== Os09g0253000 protein (Os09g0253000) in Oryza sativa [Q6K3Y6] ==

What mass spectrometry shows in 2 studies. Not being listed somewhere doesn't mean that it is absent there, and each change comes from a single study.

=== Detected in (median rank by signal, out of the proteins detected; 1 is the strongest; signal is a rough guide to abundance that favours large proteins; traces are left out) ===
seedling [#2400 of 4200 (1 study)]

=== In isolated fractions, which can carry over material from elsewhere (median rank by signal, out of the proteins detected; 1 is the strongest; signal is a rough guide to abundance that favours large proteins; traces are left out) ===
shoot, extracellular vesicles [#860 of 3900 (1 study)]
shoot, extracellular vesicles (Oryza sativa with Rhizoctonia solani) [#900 of 3300 (1 study)]